alpha-Ionone

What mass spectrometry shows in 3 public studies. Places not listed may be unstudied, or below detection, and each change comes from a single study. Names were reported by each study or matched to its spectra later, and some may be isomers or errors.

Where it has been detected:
fruit (Eriobotrya japonica) | 1 study
blood serum (Mus musculus) | 1 study
small intestine lumen (microbial community with Homo sapiens) | 1 study
stool (microbial community with Homo sapiens) | 1 study